Title: Staphylococcus aureus SAUSA300_1172 (Peptidase, M16 family)

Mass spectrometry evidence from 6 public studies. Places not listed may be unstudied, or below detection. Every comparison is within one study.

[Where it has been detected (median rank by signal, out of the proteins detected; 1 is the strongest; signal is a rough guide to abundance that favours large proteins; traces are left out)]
* cultured cells — #630 of 1400 (6 studies, 540 to 990)

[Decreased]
* 6 µM L15 (5 h) vs DMSO, in Staphylococcus aureus USA300 Lac (JE2) cells: 2.3× (n=4)
* 16 h vs 3 h of growth, in secreted proteins from Staphylococcus aureus USA300 LAC cultures grown in TSB: 2.5× (n=4)

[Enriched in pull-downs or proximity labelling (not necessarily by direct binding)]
* 3 µM L15 probe vs DMSO, in Staphylococcus aureus USA300 Lac (JE2) cells, UV-irradiated, biotin-clicked and streptavidin-enriched: 5.7× (n=4)
* 6 µM L15 probe vs DMSO, in Staphylococcus aureus USA300 Lac (JE2) cells, UV-irradiated, biotin-clicked and streptavidin-enriched: 9.7× (n=4)